**Arabidopsis thaliana Peptidyl-prolyl cis-trans isomerase FKBP16-4, chloroplastic (FKBP16-4)**

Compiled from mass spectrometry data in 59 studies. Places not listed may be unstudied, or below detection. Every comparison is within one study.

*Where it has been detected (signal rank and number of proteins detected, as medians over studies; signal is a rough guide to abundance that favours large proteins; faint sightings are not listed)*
leaf | no. 590 of 2100 (17 studies, middle half 400 to 740)
rosette | no. 770 of 3100 (4 studies, 440 to 1100)
seedling | no. 920 of 3800 (17 studies, middle half 820 to 1500)
leaf epidermis (Arabidopsis thaliana with Fusarium graminearum) | no. 950 of 3600 (1 study)
whole plant | no. 1100 of 4600 (5 studies, 540 to 2000)
shoot | no. 1100 of 4400 (5 studies, 460 to 1600)
seedling (Arabidopsis thaliana with Actinacidiphila cocklensis) | no. 970 of 2400 (1 study)
seedling (Arabidopsis thaliana with Actinacidiphila bryophytorum) | no. 1000 of 2400 (1 study)
leaf epidermis | no. 1400 of 3700 (1 study)
embryo | no. 1200 of 1900 (1 study)
seed | no. 3700 of 7800 (1 study)

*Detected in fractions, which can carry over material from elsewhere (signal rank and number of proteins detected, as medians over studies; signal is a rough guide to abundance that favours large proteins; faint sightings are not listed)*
shoot, thylakoids | no. 100 of 2600 (1 study)
leaf, thylakoid BN-PAGE band 3 | no. 60 of 380 (1 study)
chloroplasts | no. 170 of 2000 (2 studies, 87 to 250)
leaf, thylakoid membranes | no. 140 of 1100 (3 studies)
rosette, apoplast | no. 200 of 820 (1 study)
leaf, chloroplasts | no. 280 of 1400 (1 study)

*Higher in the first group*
amiNAA10 knockdown vs wild type, in leaves of Arabidopsis thaliana: 1.7x (n=3)
24 h white light vs 0 h (etiolated), in whole seedlings of Arabidopsis thaliana Col-0 grown 3 days in the dark: 2.5x (n=3)
48 h white light vs 0 h (etiolated), in whole seedlings of Arabidopsis thaliana Col-0 grown 3 days in the dark: 4.8x (n=3)
72 h white light vs 0 h (etiolated), in whole seedlings of Arabidopsis thaliana Col-0 grown 3 days in the dark: 5.3x (n=3)
96 h white light vs 0 h (etiolated), in whole seedlings of Arabidopsis thaliana Col-0 grown 3 days in the dark: 5.7x (n=3)
carbon starvation vs control with carbon, in Arabidopsis thaliana Col-0 plants: 2.2x (n=4)

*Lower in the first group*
gun1-101 clpc1 double mutant (20 days) vs wild type (11 days), in seedlings of Arabidopsis thaliana Col-0: 2.2x (n=3)
bpg2 mutant with heterozygous uS10c deletion vs wild type, in 3-day-old Arabidopsis thaliana seedlings: 2.9x (n=3)
lincomycin vs untreated, in Col-0, in 6-day-old Arabidopsis thaliana Col-0 seedlings: quantified only in Col-0 control (n=3)
lincomycin vs untreated, in gun1-102 mutant, in 6-day-old Arabidopsis thaliana gun1-102 mutant seedlings: quantified only in gun1 control (n=3)
var1-1 mutant vs wild type, under cold stress at 12 °C, in whole Arabidopsis thaliana plants: quantified only in WT cold (n=3)
proUBQ10::sfGFP-MfnG (OMY-producing) vs wild type, in shoots of 14-day-old Arabidopsis thaliana seedlings grown on MS Gelzan plates: 2.1x (n=3)